== Bacillus subtilis fosB (Metallothiol transferase FosB) [O31817] ==

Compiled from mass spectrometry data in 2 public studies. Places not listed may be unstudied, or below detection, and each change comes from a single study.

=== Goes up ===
• 3% ethanol (60 min) vs untreated, in Bacillus subtilis PY79 wild-type cells: quantified only in WT ethanol (n=3)
• 3% ethanol (60 min) vs untreated, in rsbRA/rsbS stop-codon strain, in Bacillus subtilis PY79 cells with stop codons in rsbRA and rsbS and deletion of other stressosome components: quantified only in Stop ethanol (n=3)
• 20 h vs 8 h of biofilm growth, in pellicle biofilm of Bacillus subtilis NCIB 3610: 2× (n=3)
• 32 h vs 8 h of biofilm growth, in pellicle biofilm of Bacillus subtilis NCIB 3610: 3.2× (n=3)